== Inosine and uridine supplementation versus vehicle in human SEM leukemia cells: polar metabolites ==

Human SEM B-cell leukemia cells without copper chelation were cultured with added inosine and uridine or with vehicle. Inosine and uridine enter purine and pyrimidine salvage pathways, which supply nucleotides without de novo synthesis. Polar metabolites were measured by HILIC LC-MS.

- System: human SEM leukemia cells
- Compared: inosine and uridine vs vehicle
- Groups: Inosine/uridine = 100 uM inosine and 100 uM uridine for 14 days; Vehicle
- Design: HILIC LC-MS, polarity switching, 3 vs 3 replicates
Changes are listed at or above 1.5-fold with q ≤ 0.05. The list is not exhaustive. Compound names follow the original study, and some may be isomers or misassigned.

Of 78 compounds tested, 9 were higher and 2 lower in “Inosine/uridine” than in “Vehicle”.

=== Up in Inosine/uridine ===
- UMP: 5x, 3/3 agree
- IMP: 4.6x, 3/3 agree
- Hypoxanthine: 2.2x, 3/3 agree
- UDP: 2.1x, 3/3 agree
- UDP-glucuronic acid: 1.9x, 3/3 agree
- N-Acetylglutamine: 1.9x, 3/3 agree
- CDP: 1.8x, 3/3 agree
- UTP: 1.8x, 3/3 agree
- CTP: 1.6x, 3/3 agree

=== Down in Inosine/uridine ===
- Dihydroorotic acid: 4.9x, 2/2 agree

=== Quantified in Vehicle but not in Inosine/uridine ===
- Carbamoylaspartic acid: 3/3 replicates

UMP and IMP show the largest increases, with hypoxanthine and other uridine and cytidine nucleotides also higher. Dihydroorotic acid drops and carbamoylaspartic acid was not detected in supplemented cells. This suggests that de novo pyrimidine synthesis slows when salvage provides nucleotides.